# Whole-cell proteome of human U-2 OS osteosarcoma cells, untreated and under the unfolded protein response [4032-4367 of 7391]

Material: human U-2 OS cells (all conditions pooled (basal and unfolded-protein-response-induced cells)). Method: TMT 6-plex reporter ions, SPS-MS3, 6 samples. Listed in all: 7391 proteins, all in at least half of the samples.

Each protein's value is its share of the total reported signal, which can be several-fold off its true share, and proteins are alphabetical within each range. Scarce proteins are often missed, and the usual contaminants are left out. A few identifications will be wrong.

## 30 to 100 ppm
Gene	Description
ABI2	Abl interactor 2
ABLIM3	Actin-binding LIM protein 3
ACBD6	Acyl-CoA-binding domain-containing protein 6
ACTR1A	Alpha-centractin
ADAM10	Disintegrin and metalloproteinase domain-containing protein 10
AGO3	Protein argonaute-3
AKAP13	A-kinase anchor protein 13
AKAP17A	A-kinase anchor protein 17A
ANAPC4	Anaphase-promoting complex subunit 4
ANKMY2	Ankyrin repeat and MYND domain-containing protein 2
ANKS1A	Ankyrin repeat and SAM domain-containing protein 1A
AP1G2	AP-1 complex subunit gamma-like 2
AP1S2	AP-1 complex subunit sigma-2
APC	Adenomatous polyposis coli protein
ARHGEF10	Rho guanine nucleotide exchange factor 10
ARL1	ADP-ribosylation factor-like protein 1
ARL6IP1	ADP-ribosylation factor-like protein 6-interacting protein 1
ARL6IP5	PRA1 family protein 3
ARMCX1	Armadillo repeat-containing X-linked protein 1
ARRB2	Beta-arrestin-2
ATAD5	ATPase family AAA domain-containing protein 5
ATF1	Cyclic AMP-dependent transcription factor ATF-1
ATF7IP	Activating transcription factor 7-interacting protein 1
ATXN3	Ataxin-3
AVEN	Cell death regulator Aven
BAP1	Ubiquitin carboxyl-terminal hydrolase BAP1
BAX	Apoptosis regulator BAX
BCAM	Basal cell adhesion molecule
BCAR1	Breast cancer anti-estrogen resistance protein 1
BCL2L13	Bcl-2-like protein 13
BEND3	BEN domain-containing protein 3
BICD1	Protein bicaudal D homolog 1
BIRC2	Baculoviral IAP repeat-containing protein 2
BIRC5	Baculoviral IAP repeat-containing protein 5
BRCA1	Breast cancer type 1 susceptibility protein
BRD7	Bromodomain-containing protein 7
C11orf68	UPF0696 protein C11orf68
C1orf122	Uncharacterized protein C1orf122
C1orf174	UPF0688 protein C1orf174
C8orf82	UPF0598 protein C8orf82
CAMK1D	Calcium/calmodulin-dependent protein kinase type 1D
CARS2	Probable cysteine--tRNA ligase, mitochondrial
CASTOR2	Cytosolic arginine sensor for mTORC1 subunit 2
CBLL1	E3 ubiquitin-protein ligase Hakai
CC2D1B	Coiled-coil and C2 domain-containing protein 1B
CCDC174	Coiled-coil domain-containing protein 174
CCM2	Cerebral cavernous malformations 2 protein
CCNH	Cyclin-H
CD55	Complement decay-accelerating factor
CD9	CD9 antigen
CDC42EP4	Cdc42 effector protein 4
CDCA5	Sororin
CDK5RAP1	Mitochondrial tRNA methylthiotransferase CDK5RAP1
CEBPB	CCAAT/enhancer-binding protein beta
CENATAC	Centrosomal AT-AC splicing factor
CEP44	Centrosomal protein of 44 kDa
CEP76	Centrosomal protein of 76 kDa
CERS2	Ceramide synthase 2
CHCHD2	Coiled-coil-helix-coiled-coil-helix domain-containing protein 2
CHD2	Chromodomain-helicase-DNA-binding protein 2
CHURC1	Protein Churchill
CIAO2B	Cytosolic iron-sulfur assembly component 2B
CIC	Protein capicua homolog
CLDND1	Claudin domain-containing protein 1
CLK1	Dual specificity protein kinase CLK1
CLPP	ATP-dependent Clp protease proteolytic subunit, mitochondrial
CNN1	Calponin-1
CNNM3	Metal transporter CNNM3
CNPY4	Protein canopy homolog 4
COX7A2	Cytochrome c oxidase subunit 7A2, mitochondrial
CPNE8	Copine-8
CTBP1	C-terminal-binding protein 1
CUTA	Protein CutA
CUTC	Copper homeostasis protein cutC homolog
CYB5R4	Cytochrome b5 reductase 4
CYBC1	Cytochrome b-245 chaperone 1
CYFIP2	Cytoplasmic FMR1-interacting protein 2
DBT	Lipoamide acyltransferase component of branched-chain alpha-keto acid dehydrogenase complex, mitochondrial
DCAF8	DDB1- and CUL4-associated factor 8
DCBLD2	Discoidin, CUB and LCCL domain-containing protein 2
DHX34	Probable ATP-dependent RNA helicase DHX34
DNA2	DNA replication ATP-dependent helicase/nuclease DNA2
DNAJC11	DnaJ homolog subfamily C member 11
DNAJC5	DnaJ homolog subfamily C member 5
DOCK6	Dedicator of cytokinesis protein 6
DPY19L1	Protein C-mannosyl-transferase DPY19L1
EFEMP1	EGF-containing fibulin-like extracellular matrix protein 1
EHHADH	Peroxisomal bifunctional enzyme
ERBB2	Receptor tyrosine-protein kinase erbB-2
ERF	ETS domain-containing transcription factor ERF
ERI3	ERI1 exoribonuclease 3
ETV6	Transcription factor ETV6
EXOSC4	Exosome complex component RRP41
FAM20B	Glycosaminoglycan xylosylkinase
FAM76B	Protein FAM76B
FBXL6	F-box/LRR-repeat protein 6
FLYWCH2	FLYWCH family member 2
FNIP1	Folliculin-interacting protein 1
FOXP1	Forkhead box protein P1
FTL	Ferritin light chain
GALK2	N-acetylgalactosamine kinase
GATB	Glutamyl-tRNA(Gln) amidotransferase subunit B, mitochondrial
GATC	Glutamyl-tRNA(Gln) amidotransferase subunit C, mitochondrial
GDAP2	Ganglioside-induced differentiation-associated protein 2
GEMIN6	Gem-associated protein 6
GLT8D1	Glycosyltransferase 8 domain-containing protein 1
GOLM2	Protein GOLM2
GRK2	Beta-adrenergic receptor kinase 1
GSTM4	Glutathione S-transferase Mu 4
GTF2A2	Transcription initiation factor IIA subunit 2
HAUS3	HAUS augmin-like complex subunit 3
HAUS7	HAUS augmin-like complex subunit 7
HAUS8	HAUS augmin-like complex subunit 8
HDAC3	Histone deacetylase 3
HDDC2	5'-deoxynucleotidase HDDC2
HLA-B	HLA class I histocompatibility antigen, B alpha chain
HPS6	BLOC-2 complex member HPS6
INTS10	Integrator complex subunit 10
INTS12	Integrator complex subunit 12
INTS5	Integrator complex subunit 5
INTS8	Integrator complex subunit 8
ISCA2	Iron-sulfur cluster assembly 2 homolog, mitochondrial
ITCH	E3 ubiquitin-protein ligase Itchy homolog
ITGB3	Integrin beta-3
ITPR3	Inositol 1,4,5-trisphosphate-gated calcium channel ITPR3
IWS1	Protein IWS1 homolog
JUND	Transcription factor JunD
KANSL3	KAT8 regulatory NSL complex subunit 3
KBTBD2	Kelch repeat and BTB domain-containing protein 2
KCTD3	BTB/POZ domain-containing protein KCTD3
KDM4A	Lysine-specific demethylase 4A
KHNYN	Protein KHNYN
KIF14	Kinesin-like protein KIF14
KIF5C	Kinesin heavy chain isoform 5C
KIRREL1	Kin of IRRE-like protein 1
LGALS8	Galectin-8
LIN7C	Protein lin-7 homolog C
LLPH	Protein LLP homolog
LRATD2	Protein LRATD2
MACROD1	ADP-ribose glycohydrolase MACROD1
MAD2L1	Mitotic spindle assembly checkpoint protein MAD2A
MAGT1	Dolichyl-diphosphooligosaccharide--protein glycosyltransferase subunit MAGT1
MALSU1	Mitochondrial assembly of ribosomal large subunit protein 1
MAP4K3	Mitogen-activated protein kinase kinase kinase kinase 3
MAP4K4	Mitogen-activated protein kinase kinase kinase kinase 4
MCAT	Malonyl-CoA-acyl carrier protein transacylase, mitochondrial
MEA1	Male-enhanced antigen 1
MEAK7	MTOR-associated protein MEAK7
METTL5	rRNA N(6)-adenosine-methyltransferase METTL5
MFF	Mitochondrial fission factor
MFHAS1	Malignant fibrous histiocytoma-amplified sequence 1
MGMT	Methylated-DNA--protein-cysteine methyltransferase
MID1IP1	Mid1-interacting protein 1
MINDY3	Ubiquitin carboxyl-terminal hydrolase MINDY-3
MLLT1	Protein ENL
MPP1	55 kDa erythrocyte membrane protein
MRPL12	Large ribosomal subunit protein bL12m
MRPL24	Large ribosomal subunit protein uL24m
MRPL30	Large ribosomal subunit protein uL30m
MRPL48	Large ribosomal subunit protein mL48
MSH3	DNA mismatch repair protein Msh3
MTFR1L	Mitochondrial fission regulator 1-like
MTMR3	Phosphatidylinositol-3,5-bisphosphate 3-phosphatase MTMR3
MTMR9	Myotubularin-related protein 9
MYCBP2	E3 ubiquitin-protein ligase MYCBP2
MYO5B	Unconventional myosin-Vb
NARF	Nuclear prelamin A recognition factor
NAT14	Probable N-acetyltransferase 14
NCKIPSD	NCK-interacting protein with SH3 domain
NDRG2	Protein NDRG2
NDUFB7	NADH dehydrogenase [ubiquinone] 1 beta subcomplex subunit 7
NECTIN3	Nectin-3
NEDD8	Ubiquitin-like protein NEDD8
NFATC2IP	NFATC2-interacting protein
NFU1	NFU1 iron-sulfur cluster scaffold homolog, mitochondrial
NFYC	Nuclear transcription factor Y subunit gamma
NHLRC3	NHL repeat-containing protein 3
NIPSNAP1	Protein NipSnap homolog 1
NRAS	GTPase NRas
NSMAF	Protein FAN
NSMCE4A	Non-structural maintenance of chromosomes element 4 homolog A
NUDCD2	NudC domain-containing protein 2
NXT1	NTF2-related export protein 1
OGDHL	2-oxoglutarate dehydrogenase-like, mitochondrial
ORC1	Origin recognition complex subunit 1
PAN2	PAN2-PAN3 deadenylation complex catalytic subunit PAN2
PANK2	Pantothenate kinase 2, mitochondrial
PARP12	Protein mono-ADP-ribosyltransferase PARP12
PBXIP1	Pre-B-cell leukemia transcription factor-interacting protein 1
PCBD1	Pterin-4-alpha-carbinolamine dehydratase
PCOLCE	Procollagen C-endopeptidase enhancer 1
PDCD10	Programmed cell death protein 10
PDCD2	Programmed cell death protein 2
PDCD2L	Programmed cell death protein 2-like
PDXP	Chronophin
PFDN6	Prefoldin subunit 6
PHC2	Polyhomeotic-like protein 2
PHF10	PHD finger protein 10
PHF23	PHD finger protein 23
PIAS1	E3 SUMO-protein ligase PIAS1
PIGK	GPI-anchor transamidase
PIK3CD	Phosphatidylinositol 4,5-bisphosphate 3-kinase catalytic subunit delta isoform
PISD	Phosphatidylserine decarboxylase proenzyme, mitochondrial
PJA1	E3 ubiquitin-protein ligase Praja-1
PLP2	Proteolipid protein 2
PNPO	Pyridoxine-5'-phosphate oxidase
POLE3	DNA polymerase epsilon subunit 3
POLR1D	DNA-directed RNA polymerases I and III subunit RPAC2
PPP2R2D	Serine/threonine-protein phosphatase 2A 55 kDa regulatory subunit B delta isoform
PPP2R5A	Serine/threonine-protein phosphatase 2A 56 kDa regulatory subunit alpha isoform
PPP3CB	Serine/threonine-protein phosphatase 2B catalytic subunit beta isoform
PROSER2	Proline and serine-rich protein 2
PRPF40B	Pre-mRNA-processing factor 40 homolog B
PTCD1	Pentatricopeptide repeat-containing protein 1, mitochondrial
PUM2	Pumilio homolog 2
PYCR3	Pyrroline-5-carboxylate reductase 3
PYGO2	Pygopus homolog 2
RAB1A	Ras-related protein Rab-1A
RAB24	Ras-related protein Rab-24
RAB8B	Ras-related protein Rab-8B
RAB9A	Ras-related protein Rab-9A
RABEPK	Rab9 effector protein with kelch motifs
RAD51	DNA repair protein RAD51 homolog 1
RAMAC	RNA guanine-N7 methyltransferase activating subunit
RBCK1	RanBP-type and C3HC4-type zinc finger-containing protein 1
RBL1	Retinoblastoma-like protein 1
RBM3	RNA-binding protein 3
RBM4	RNA-binding protein 4
RCOR3	REST corepressor 3
REXO4	RNA exonuclease 4
RFLNB	Refilin-B
RFX1	MHC class II regulatory factor RFX1
RGPD5	RANBP2-like and GRIP domain-containing protein 5/6
RGS10	Regulator of G-protein signaling 10
RHOA	Transforming protein RhoA
RHOB	Rho-related GTP-binding protein RhoB
RILPL1	RILP-like protein 1
RLF	Zinc finger protein Rlf
RMC1	Regulator of MON1-CCZ1 complex
RMDN3	Regulator of microtubule dynamics protein 3
RNF169	E3 ubiquitin-protein ligase RNF169
RNF2	E3 ubiquitin-protein ligase RING2
RNF216	E3 ubiquitin-protein ligase RNF216
RNGTT	mRNA-capping enzyme
ROBO1	Roundabout homolog 1
RPAP2	Putative RNA polymerase II subunit B1 CTD phosphatase RPAP2
RPUSD2	Pseudouridylate synthase RPUSD2
RTN3	Reticulon-3
RUFY2	RUN and FYVE domain-containing protein 2
S100A13	Protein S100-A13
SAR1B	Small COPII coat GTPase SAR1B
SCD5	Stearoyl-CoA desaturase 5
SCLY	Selenocysteine lyase
SCML2	Sex comb on midleg-like protein 2
SCO2	Protein SCO2 homolog, mitochondrial
SCRN2	Secernin-2
SETDB1	Histone-lysine N-methyltransferase SETDB1
SF3B4	Splicing factor 3B subunit 4
SF3B6	Splicing factor 3B subunit 6
SIRT6	NAD-dependent protein deacylase sirtuin-6
SLC12A9	Solute carrier family 12 member 9
SLC1A4	Neutral amino acid transporter A
SLC2A3	Solute carrier family 2, facilitated glucose transporter member 3
SLC39A14	Metal cation symporter ZIP14
SLC4A2	Anion exchange protein 2
SLFN5	Schlafen family member 5
SLMAP	Sarcolemmal membrane-associated protein
SMAD5	Mothers against decapentaplegic homolog 5
SMAP	Small acidic protein
SNIP1	Smad nuclear-interacting protein 1
SPAG1	Sperm-associated antigen 1
SPAG7	Sperm-associated antigen 7
SPDL1	Protein Spindly
SPINDOC	Spindlin interactor and repressor of chromatin-binding protein
SPTBN2	Spectrin beta chain, non-erythrocytic 2
SREBF1	Sterol regulatory element-binding protein 1
SRSF4	Serine/arginine-rich splicing factor 4
STARD7	StAR-related lipid transfer protein 7, mitochondrial
STK25	Serine/threonine-protein kinase 25
STXBP4	Syntaxin-binding protein 4
SYNJ1	Synaptojanin-1
TADA3	Transcriptional adapter 3
TAF4	Transcription initiation factor TFIID subunit 4
TAF9	Transcription initiation factor TFIID subunit 9
TASOR2	Protein TASOR 2
TCF20	Transcription factor 20
TEFM	Transcription elongation factor, mitochondrial
TENT4B	Terminal nucleotidyltransferase 4B
TFAP4	Transcription factor AP-4
TFB1M	Dimethyladenosine transferase 1, mitochondrial
THY1	Thy-1 membrane glycoprotein
TIMM8A	Mitochondrial import inner membrane translocase subunit Tim8 A
TLK1	Serine/threonine-protein kinase tousled-like 1
TMCO1	Calcium load-activated calcium channel
TMED1	Transmembrane emp24 domain-containing protein 1
TMEM237	Transmembrane protein 237
TMUB2	Transmembrane and ubiquitin-like domain-containing protein 2
TNNC1	Troponin C, slow skeletal and cardiac muscles
TOLLIP	Toll-interacting protein
TOMM22	Mitochondrial import receptor subunit TOM22 homolog
TPST2	Protein-tyrosine sulfotransferase 2
TRA2A	Transformer-2 protein homolog alpha
TRAF6	TNF receptor-associated factor 6
TRAPPC9	Trafficking protein particle complex subunit 9
TRIM47	E3 ubiquitin-protein ligase TRIM47
TRMT61A	tRNA (adenine(58)-N(1))-methyltransferase catalytic subunit TRMT61A
TTF1	Transcription termination factor 1
TTI2	TELO2-interacting protein 2
TTPAL	Alpha-tocopherol transfer protein-like
TTYH3	Protein tweety homolog 3
TUBA1A	Tubulin alpha-1A chain
TUSC2	Tumor suppressor candidate 2
TWSG1	Twisted gastrulation protein homolog 1
TXNRD2	Thioredoxin reductase 2, mitochondrial
TYW3	tRNA wybutosine-synthesizing protein 3 homolog
UBASH3B	Ubiquitin-associated and SH3 domain-containing protein B
UBE2A	Ubiquitin-conjugating enzyme E2 A
UBE2F	NEDD8-conjugating enzyme UBE2F
UBE2J1	Ubiquitin-conjugating enzyme E2 J1
UBE2R2	Ubiquitin-conjugating enzyme E2 R2
UNG	Uracil-DNA glycosylase
UQCRQ	Cytochrome b-c1 complex subunit 8
VPS4A	Vacuolar protein sorting-associated protein 4A
WARS2	Tryptophan--tRNA ligase, mitochondrial
WASF1	Actin-binding protein WASF1
WDR76	WD repeat-containing protein 76
WDR91	WD repeat-containing protein 91
XRCC4	DNA repair protein XRCC4
XYLB	Xylulose kinase
YIPF4	Protein YIPF4
ZCCHC17	Zinc finger CCHC domain-containing protein 17
ZFAND6	AN1-type zinc finger protein 6
ZMIZ1	Zinc finger MIZ domain-containing protein 1
ZNG1B	Zinc-regulated GTPase metalloprotein activator 1B
ZNHIT2	Zinc finger HIT domain-containing protein 2
ZNRD2	Protein ZNRD2